Title: Drosophila melanogaster Coiled-coil domain-containing protein 22 homolog (CG9951) [Q9VVB4]

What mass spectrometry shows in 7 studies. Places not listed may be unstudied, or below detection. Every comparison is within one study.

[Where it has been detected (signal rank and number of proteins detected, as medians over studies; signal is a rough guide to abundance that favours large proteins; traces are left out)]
S2R+ cells — no. 2800 of 4200 (1 study)
head — no. 3600 of 5800 (2 studies, 3600 to 3700)
testis — no. 3800 of 5700 (1 study)
prepupa — no. 4700 of 6900 (1 study)

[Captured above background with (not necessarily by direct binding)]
MIM-Emerald pull-down vs yw control pull-down — anti-GFP pull-downs from salivary glands of third instar Drosophila melanogaster larvae — 4.4-fold (n=4)
Cmb:GFP with GFP nanobody-TurboID vs flies without Cmb:GFP — streptavidin pull-downs from testes lysates of Drosophila expressing GFP nanobody-TurboID — 2.6-fold (n=3)